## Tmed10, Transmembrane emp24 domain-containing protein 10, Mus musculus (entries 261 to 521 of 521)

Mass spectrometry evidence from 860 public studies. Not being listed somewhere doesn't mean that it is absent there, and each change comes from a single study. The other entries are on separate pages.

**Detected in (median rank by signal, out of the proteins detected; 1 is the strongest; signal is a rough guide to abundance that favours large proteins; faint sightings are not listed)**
- preCFU-E bone marrow progenitors  #1100 of 4400 (1 study)
- calvaria  #1100 of 4600 (1 study)
- head  #1300 of 5800 (1 study)
- diaphragm  #1300 of 6100 (1 study)
- retina  #910 of 3000 (16 studies, middle half 680 to 1100)
- ileum (Mus musculus with Schistosoma mansoni)  #540 of 1100 (1 study)
- CT26 cells  #760 of 2100 (1 study)
- liver sinusoidal endothelial cells  #1300 of 6500 (1 study)
- E0771 cells  #1300 of 6000 (1 study)
- lung tumor  #1200 of 5000 (2 studies, 1100 to 1300)
- activated B cells  #1500 of 7800 (2 studies, 1100 to 1900)
- pluripotent stem cells  #1400 of 7000 (1 study)
- C2C12 myoblasts  #710 of 1700 (1 study)
- retinal progenitor cells  #1200 of 4700 (1 study)
- aortic arch  #760 of 1900 (2 studies, 420 to 1100)
- hypothalamus  #1200 of 5000 (8 studies, middle half 1200 to 1400)
- extensor digitorum longus muscle  #1000 of 3400 (2 studies, 900 to 1100)
- naive CD4+ T cells  #960 of 3100 (3 studies, 770 to 1900)
- suprachiasmatic nucleus  #680 of 1500 (1 study)
- TtT/GF cells  #780 of 2000 (1 study)
- soleus muscle  #1100 of 4200 (7 studies, 260 to 1300)
- tibialis anterior muscle  #780 of 2000 (3 studies, 690 to 990)
- lung adenocarcinoma cells  #1300 of 5500 (1 study)
- skeletal muscle  #1000 of 3200 (14 studies, middle half 870 to 1200)
- kidney medullary cells  #1200 of 4200 (1 study)
- LLC cells  #1300 of 5500 (1 study)
- hippocampal slice culture  #760 of 1800 (1 study)
- Th17 cells  #1200 of 4600 (2 studies, 590 to 1900)
- saliva  #960 of 2700 (1 study)
- preMegE bone marrow progenitors  #1200 of 4200 (1 study)
- colon tuft cells  #530 of 830 (1 study)
- iKras PDAC cells  #1300 of 5100 (1 study)
- kidney abscess (Mus musculus with Staphylococcus aureus)  #870 of 2100 (1 study)
- forearm bone  #1500 of 6400 (1 study)
- trachea  #680 of 1300 (1 study)
- embryonic stem cells  #1400 of 4900 (26 studies, middle half 940 to 2000)
- rod photoreceptors  #630 of 1100 (1 study)
- cortical projection neurons  #730 of 1400 (1 study)
- gastruloids  #1400 of 5000 (1 study)
- CGR8 cells  #1500 of 6000 (1 study)
- middle cerebral artery  #640 of 1100 (1 study)
- glomerulus  #1300 of 4200 (5 studies, 340 to 2100)
- heart  #1200 of 3700 (32 studies, middle half 850 to 1400)
- neural progenitor cells  #1400 of 4600 (2 studies, 1100 to 1600)
- lymph node T cells  #1700 of 7000 (1 study)
- immortalized bone marrow-derived macrophages  #1300 of 4400 (5 studies, 580 to 1900)
- cerebral cortex  #1400 of 4500 (13 studies, middle half 1200 to 2100)
- cardiomyocytes  #850 of 1800 (3 studies, 790 to 1200)
- induced regulatory T cells  #1200 of 3800 (1 study)
- femur  #1600 of 6200 (1 study)
- midbrain  #1500 of 5100 (1 study)
- reticulocytes  #920 of 2000 (1 study)
- cortex  #1300 of 4200 (3 studies, 940 to 1400)
- pelvis  #1600 of 6100 (1 study)
- neocortex  #1500 of 5100 (1 study)
- embryo head  #1800 of 7400 (1 study)
- prefrontal cortex  #1700 of 6200 (3 studies, 1500 to 1700)
- corpus callosum  #1500 of 5100 (2 studies, 1400 to 1600)
- frontal cortex  #1600 of 5400 (2 studies, 1200 to 1900)
- quadriceps muscle  #1200 of 3100 (3 studies, 740 to 1400)
- forebrain  #1900 of 7600 (1 study)
- hippocampus  #1500 of 4400 (39 studies, middle half 1200 to 1700)
- abscess interface (Mus musculus with Staphylococcus aureus)  #1000 of 2200 (1 study)
- mammary tumor cells  #1200 of 2800 (2 studies, 470 to 1900)
- brain  #1600 of 5200 (40 studies, middle half 1300 to 2200)
- LSK hematopoietic stem and progenitor cells  #890 of 1500 (1 study)
- renal proximal tubule cells  #1000 of 2000 (1 study)
- naive CD8+ T cells  #1600 of 4700 (2 studies, 1300 to 2000)
- olfactory bulb  #1700 of 5200 (2 studies, 1200 to 2200)
- kidney cortex  #1000 of 1700 (2 studies, 970 to 1100)
- rectus femoris muscle  #1300 of 2700 (1 study)
- synovial fluid  #1100 of 2000 (1 study)
- medial prefrontal cortex  #1300 of 2400 (1 study)
- thalamus  #2400 of 8800 (1 study)
- motor cortex  #1200 of 2100 (1 study)
- triceps brachii muscle  #1200 of 2000 (1 study)
- Pfa1 embryonic fibroblasts  #1200 of 1900 (1 study)
- dentate gyrus  #1600 of 3800 (2 studies, 1400 to 1900)
- heart infarct border zone  #1400 of 2900 (1 study)
- ML-1 cells  #2300 of 7000 (1 study)
- striatum  #2000 of 5700 (7 studies, 1200 to 2400)
- NSC-34 cells  #2200 of 6300 (1 study)
- activated CD4+ T cells  #1900 of 4600 (2 studies, 1700 to 2100)
- spleen T cells  #1700 of 3300 (1 study)
- ventral tegmental area  #2000 of 3200 (1 study)
- nucleus accumbens  #2600 of 5400 (1 study)
- hippocampal graft (Homo sapiens with Mus musculus)  #3300 of 7600 (1 study)
- mammary xenograft tumor (Homo sapiens with Mus musculus)  #5300 of 8100 (1 study)

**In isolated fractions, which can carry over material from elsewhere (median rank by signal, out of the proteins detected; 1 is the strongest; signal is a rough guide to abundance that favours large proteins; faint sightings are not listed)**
- adipocytes, extracellular vesicles  #29 of 1800 (1 study)
- small intestinal epithelial cells, membranes  #110 of 6400 (1 study)
- brain microvessels, microvascular fragments  #150 of 9100 (1 study)
- pancreas, soluble fraction  #110 of 4000 (1 study)
- lung, extracellular vesicles  #94 of 2600 (1 study)
- GT1-7 cells, mitochondria  #130 of 3400 (1 study)
- bone marrow, membranes  #220 of 8500 (1 study)
- dental epithelium, cytoplasm  #66 of 790 (1 study)
- tail tendon, soluble fraction  #120 of 2600 (1 study)
- COPI vesicles  #59 of 560 (1 study)
- dental epithelium, nucleus  #120 of 2000 (1 study)
- placenta, extracellular vesicles  #100 of 1200 (1 study)
- mesothelial cells, membranes  #230 of 6000 (1 study)
- C2C12 cells, nucleus  #240 of 5800 (1 study)
- GT1-7 cells, light organelle pellet  #210 of 3500 (1 study)
- brain, extracellular vesicles  #150 of 1700 (4 studies, 100 to 180)
- lung, nuclear extract  #380 of 7400 (1 study)
- neocortex, polysomes  #220 of 2000 (1 study)
- kidney, nuclear extract  #420 of 7200 (1 study)
- embryonic fibroblasts, membranes  #310 of 3700 (1 study)
- tail tendon, high salt/SDS extract  #180 of 1100 (1 study)
- bone marrow-derived macrophages, phagosomes  #240 of 2100 (1 study)
- C2C12 cells, cytoplasm  #460 of 6900 (1 study)
- B16-F10 cells, protein aggregates  #200 of 1400 (1 study)
- splenic dendritic cells, plasma membrane  #210 of 1400 (1 study)
- cortical neuron soma, soma  #430 of 5800 (1 study)
- liver, nuclear extract  #500 of 6500 (1 study)
- brown adipocytes, mitochondria  #370 of 3200 (1 study)
- RAW264.7 cells, phagosomes  #350 of 2800 (1 study)
- spleen, integral membranes  #330 of 2200 (1 study)
- retina outer nuclear layer, outer nuclear layer  #400 of 3200 (1 study)
- induced regulatory T cells, cell surface  #340 of 2400 (1 study)
- intestine, integral membranes  #310 of 1900 (1 study)
- embryonic stem cells, nucleus  #590 of 6700 (1 study)
- neocortex, 80S ribosomes  #360 of 2200 (1 study)
- blood plasma, extracellular vesicles  #200 of 670 (1 study)
- heart, membranes  #460 of 3800 (2 studies, 330 to 590)
- heart, decellularized extracellular matrix  #390 of 2600 (1 study)
- T-cell blasts, exosomes  #440 of 3100 (1 study)
- retina photoreceptor segments, photoreceptor segments  #460 of 3000 (1 study)
- prostate dorsolateral lobe, extracellular matrix  #290 of 1200 (1 study)
- J774 macrophages, light membranes  #470 of 3100 (1 study)
- liver, post-nuclear supernatant  #530 of 3800 (1 study)
- embryonic fibroblasts, chromatin gradient fraction 3  #270 of 990 (1 study)
- hepatic stellate cells, membranes  #540 of 3900 (1 study)
- urinary bladder, integral membranes  #380 of 1800 (1 study)
- bone marrow-derived dendritic cells, phagosomes  #430 of 2300 (1 study)
- gonadal white adipocytes, culture medium  #790 of 6900 (1 study)
- splenic dendritic cells, intracellular compartment  #360 of 1500 (1 study)
- retina, membranes  #500 of 2600 (2 studies, 270 to 720)
- brain, synaptic vesicles  #550 of 3100 (1 study)
- brain, pericentric heterochromatin  #520 of 2800 (1 study)
- liver, membranes  #590 of 3500 (1 study)
- kidney, extracted fraction  #480 of 2300 (1 study)
- lung, integral membranes  #470 of 2200 (1 study)
- primary myoblasts, cytoplasm  #650 of 3800 (1 study)
- heart, mitochondria  #470 of 2000 (1 study)
- E0771 LM2 cells, plasma membrane  #610 of 3300 (1 study)
- kidney, integral membranes  #450 of 1700 (1 study)
- embryonic fibroblasts, chromatin gradient fraction 2  #490 of 1900 (1 study)
- primary hepatocytes, insoluble fraction  #530 of 2200 (1 study)
- cerebral cortex, synaptosomes  #920 of 6400 (2 studies, 850 to 990)
- liver, mitochondria  #560 of 2400 (3 studies, 520 to 610)
- intestinal organoids, mitochondria  #600 of 2700 (1 study)
- hippocampus, synaptic membranes  #640 of 2900 (1 study)
- T-cell blasts, T-cell immunological synaptosomes  #710 of 3300 (1 study)
- brain, nucleus  #710 of 3100 (1 study)
- lung, insoluble fraction  #570 of 2000 (1 study)
- heart left ventricle, soluble fraction  #810 of 3800 (1 study)
- skeletal muscle, soluble fraction  #730 of 3100 (1 study)
- frontal cortex, synaptosomes  #730 of 3000 (1 study)
- liver, nucleus  #730 of 2800 (1 study)
- hippocampus, synaptosomes  #920 of 3900 (4 studies, 620 to 1100)
- brain and spinal cord, myelin  #980 of 4400 (1 study)
- prefrontal cortex, synaptic membranes  #820 of 3100 (1 study)
- cerebellum, synaptic membranes  #820 of 3000 (1 study)
- brown adipose tissue, mitochondria  #780 of 2700 (2 studies, 320 to 1300)
- liver, cytoplasm  #1200 of 6600 (1 study)
- cerebral cortex, cytosol  #1400 of 8200 (1 study)
- inferior colliculus, synaptosome-enriched P2 fraction  #1100 of 4700 (1 study)
- striatum, synaptosomes  #1400 of 7800 (1 study)
- cortical neuron neurites, neurites  #1200 of 4500 (1 study)
- small intestinal epithelial cells, cytosol  #1200 of 4900 (1 study)
- brain, membranes  #1100 of 4000 (2 studies, 900 to 1400)
- stem cells, chromatin  #1300 of 4600 (1 study)
- gastrocnemius muscle, soluble fraction  #1300 of 4300 (1 study)
- hippocampus, cytosol  #1800 of 7800 (1 study)
- bone marrow, cytoplasm  #1900 of 7300 (1 study)

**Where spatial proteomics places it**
- endoplasmic reticulum and golgi apparatus  E14TG2a cells
- endoplasmic reticulum-golgi intermediate compartment and cis-golgi  cortical neurons

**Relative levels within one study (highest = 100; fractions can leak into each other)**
- right atrium 100, left atrium 89, right ventricle 82, left ventricle 46
- liver 100, kidney 94, brain 39
- intestinal crypt (Paneth cell-enriched) 100, intestinal villus 20, intestinal smooth muscle 11
- lung 100, kidney 44, spleen 35, thymus 32
- tendon 100, muscle-tendon junction 54, skeletal muscle 38
- cultured microglia 100, microglia 60, BV-2 cells 46
- liver 100, kidney 80, brain 40
- stomach 100, subcutaneous white adipose tissue 91, gonadal adipose tissue 90, large intestine 84, down to heart 21
- dorsal root ganglion 100, paw skin 84, sciatic nerve 55, dorsal spinal cord 38
- fractions of neural stem cells: whole 100, nucleus 76, cytosol 37
- fractions of 4T1 cells: 2800 g pellet 100, motile vesicles 88, blebbisomes 36, large extracellular vesicles 27, down to small extracellular vesicles 10

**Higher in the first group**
- aorta segments of adult male Ldlr-/- mice | angiotensin II infusion vs saline | 1.6-fold (n=48)
- cytoplasmic fraction of bone marrow cells from INR leukemic mice co-cultured with bone marrow endothelial cells | Compound 27 Elovl1 inhibitor (5 days) vs vehicle | 1.6-fold (n=3)
- primary CD4+ T cells from mice transduced with an empty vector | CD3/CD28 activation for 24 h vs non-stimulated, empty vector | 1.5-fold (n=4)
- primary CD4+ T cells from mice transduced with an empty vector | CD3/CD28 activation for 48 h vs non-stimulated, empty vector | 1.7-fold (n=4)
- mouse embryonic fibroblasts and early iPSC colonies during reprogramming with Yamanaka factors | CYLD-deficient vs wild-type, day 3 of reprogramming | 2-fold (n=3)
- mouse embryonic fibroblasts and early iPSC colonies during reprogramming with Yamanaka factors | CYLD-deficient vs wild-type, day 4 of reprogramming | 1.8-fold (n=3)
- mouse embryonic stem cell-derived gastruloids | 120 h vs 0 h | 1.5-fold (n=3)
- hearts of 26-day-old Bud23 fl/fl mice | Bud23 knockout (Mck-Cre) vs Cre-negative littermate control | 1.5-fold (n=3)
- heart tissue of mice | heterozygous Chchd10 mutant knock-in vs wild type | 1.3-fold (n=4)
- heart of young mice | cardiac-specific Cox10 knockout vs wild type | 1.4-fold (n=5)
- mouse HL-1 cardiomyocyte cells | hypoxia (10% O2) 48 h vs normoxia | 1.5-fold (n=3)
- neutrophils differentiated from mouse Hoxb8 cells for 4 days vs mouse Hoxb8 cell-derived progenitors, before differentiation | day 4 neutrophils vs day 0 progenitors, control cells | 2-fold (n=3)
- mitochondria isolated from liver of adult C3H/HeJ mice | DEN-induced tumor vs saline-treated liver | 1.6-fold (n=8)
- mitochondria isolated from liver of adult C3H/HeJ mice | DEN-induced tumor vs nontumor tissue of DEN-treated mice | 2.1-fold (n=9)
- livers of adult female mice after 24 h fasting | hepatocyte Tsc1 knockout with RagA GTP vs wild type | 1.4-fold (n=4)
- cytoplasmic fraction of livers from 3-month-old C57BL/6 mice | hepatocyte-specific Atg7 knockout vs control | 1.7-fold
- cytoplasmic fraction of livers from 3-month-old C57BL/6 mice | hepatocyte Atg7 knockout with p62 S351A vs control | 1.7-fold
- cultured primary mouse mast cells | IgE, IL-4 and IL-33 vs untreated | 1.7-fold (n=4)
- matrix vesicles isolated from extracellular matrix of MC3T3-E1 mouse osteoblast cultures | day 21 vs day 7 of osteogenic differentiation | 4.8-fold (n=3)
- CD11b-positive microglia isolated from cerebrum of mice | APP NL-G-F knock-in vs wild type, 12 months old | 1.7-fold (n=3)
- islets of Langerhans from young adult mice | beta-cell Atg7 knockout vs littermate control | 1.5-fold (n=3)
- primary hepatocytes isolated from liver of adult male C57BL/6NTac mice and 2D-cultured vs liver of adult male C57BL/6NTac mice | 24 h 2D culture of primary hepatocytes vs whole liver | 4.5-fold (n=8)
- right ventricle of mice | Pkp2 conditional knockout vs control | 1.4-fold (n=5)

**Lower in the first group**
- primary B cells from mouse lymph nodes | MYCi361 vs untreated, both activated | 2-fold (n=3)
- subcellular fractions of mouse Ba/F3 cells expressing FLT3-ITD in the juxtamembrane domain | midostaurin (100 nM, 24 h) vs untreated | 1.7-fold (n=3)
- crude synaptic vesicle fraction from brains of mice | 3 months vs 1 month old, wild type | 1.5-fold (n=3)
- anti-CD3-activated CD8 T cells from spleens of OT-I/Cas9 mice, expanded in culture | AGN192403 vs vehicle | 5.6-fold (n=3)
- anti-CD3-activated CD8 T cells from spleens of OT-I/Cas9 mice, expanded in culture | Tmed10 knockout vs non-targeting control sgRNA | 6.8-fold (n=6)
- decellularized extracellular matrix of colon from mice | DSS colitis day 10 vs healthy | 2.8-fold (n=5)
- mouse E14Tg2a embryonic stem cells | 2iL to serum/LIF for 3 days vs 2iL | 1.5-fold (n=3)
- liver of mice | liver-specific Lonp1 knockout vs wild type | 1.5-fold (n=3)
- allograft tumors of mouse melanoma cells grown in C57BL/6 mice | Ndufs4 knockout vs non-targeting control | 1.4-fold (n=4)
- SILAC heavy-labelled mouse MIN6 insulinoma cells | lean-mouse adipocyte EVs (ultracentrifugation) vs vehicle | 1.7-fold (n=4)
- SILAC heavy-labelled mouse MIN6 insulinoma cells | obese-mouse adipocyte EVs (ultracentrifugation) vs vehicle | 1.5-fold (n=4)
- back skin of mice | old vs young | 1.4-fold (n=4)
- superior mesenteric artery of 14-week-old mice | smooth muscle-specific LRP1 knockout vs wild type | 1.5-fold (n=4)

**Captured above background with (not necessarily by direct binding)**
- Strep-Tactin pull-downs from short-term expanded primary CD4+ T cells of mice | CD5-OST pull-down vs wild-type control pull-down, not stimulated | 5.3-fold (n=3)
- Strep-Tactin pull-downs from short-term expanded primary CD4+ T cells of mice | CD5-OST pull-down vs wild-type control pull-down, anti-CD3 and anti-CD4 stimulation for 30 s | 3.4-fold (n=3)
- Strep-Tactin pull-downs from short-term expanded primary CD4+ T cells of mice | CD5-OST pull-down vs wild-type control pull-down, anti-CD3 and anti-CD4 stimulation for 120 s | 3.7-fold (n=3)
- Strep-Tactin pull-downs from short-term expanded primary CD4+ T cells of mice | CD5-OST pull-down vs wild-type control pull-down, anti-CD3 and anti-CD4 stimulation for 300 s | 4.4-fold (n=3)
- Strep-Tactin pull-downs from short-term expanded OT-I CD8+ T cells of mice | CD3ζ-OST pull-down vs untagged control, both stimulated with N4 for 30 s | 2.5-fold (n=3)
- streptavidin pull-downs of protease-protected autophagosome content from APEX2-LC3B-expressing mouse embryonic fibroblasts | with biotin-phenol vs without biotin-phenol, wild-type TBK1 | 2.7-fold (n=4, technical repeats)
- EU-RNA click-chemistry pull-downs from mouse embryonic stem cells | EU-labelled vs no-EU control, 2 h of NANOG degradation | quantified only in EU 2 h (n=3)
- acyl-biotin exchange pull-downs from immortalized mouse bone marrow-derived macrophages | hydroxylamine-treated vs no-hydroxylamine control, untreated cells | quantified only in untreated HA+ (n=3)
- chromatin immunoprecipitates from formaldehyde-crosslinked lung of C57BL/6N mice | BMAL1 pull-down vs IgG control, ZT10 | 3.9-fold (n=3)
- sciatic nerve axoplasm of mice, pulled down with biotinylated RNA | B2 SINE 5' fragment RNA pull-down vs biotin-only pull-down | 3.9-fold (n=3)
- sciatic nerve axoplasm of mice, pulled down with biotinylated RNA | B2 SINE 3' fragment RNA pull-down vs biotin-only pull-down | 3-fold (n=3)

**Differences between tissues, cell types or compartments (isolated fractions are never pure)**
- Mus musculus 4T1 cells | big EVs vs small EVs | quantified only in big EVs (n=3)
- extracellular vesicles from mouse 4T1 breast cancer cells | MoVes vs small EVs | 10-fold higher (n=3)
- extracellular vesicles from mouse 4T1 breast cancer cells | MoVes vs large EVs | 2.7-fold higher (n=3)
- Mus musculus | brain capillary fraction vs whole brain lysate | 2.8-fold higher (n=4)
- Mus musculus | isolated brain endothelial cells vs full brain tissue | 4.3-fold higher (n=4)
- Mus musculus | tuft cells vs secretory progenitors and deep crypt secretory cells | 3.5-fold lower (n=3)
- Mus musculus | GFP-positive interneurons vs GFP-negative cells, both from sham mice | 1.9-fold lower (n=6)
- Mus musculus | GFP-positive interneurons vs GFP-negative cells, both sham | 1.8-fold lower (n=6)
- Mus musculus | dorsal spinal cord vs dorsal root ganglia | 2.6-fold lower (n=6)
- FACS-sorted cells from mouse embryonic stem cell-derived gastruloids | BFP-positive vs reporter-negative cells | 1.8-fold lower (n=3)
- laser-capture microdissected regions of mouse small intestine | crypt region (Paneth cell-enriched) vs villi | 4.6-fold higher (n=3)
- laser-capture microdissected regions of mouse small intestine | crypt region (Paneth cell-enriched) vs smooth muscle | 8.8-fold higher (n=3)
- Mus musculus | kidney vs brain | 2.3-fold higher (n=2)
- Mus musculus | kidney vs brain | 1.9-fold higher (n=2)
- heart tissue of mice | left atrium vs left ventricle | 1.7-fold higher (n=3)
- Mus musculus | liver vs brain | 2.5-fold higher (n=2)
- Mus musculus | liver vs brain | 2.4-fold higher (n=2)
- Mus musculus | lung vs kidney | 1.9-fold higher (n=3)
- mouse neural stem cells | nucleus vs cytosol | 1.9-fold higher (n=4)
- Mus musculus | pDC vs cDC1 | 1.5-fold higher (n=4)
- Mus musculus | pDC vs cDC2 | 1.8-fold higher (n=4)
- Mus musculus | podocytes vs endothelial cells | 1.7-fold higher (n=5)
- Mus musculus T-cell blasts | exosomes vs parental cell lysate | 2.4-fold higher (n=3)
- soleus muscle of mice, dissected into parts | tendon vs central muscle | 2.4-fold higher (n=4)
- soleus muscle of mice, dissected into parts | tendon vs muscle-tendon junction | 1.8-fold higher (n=4)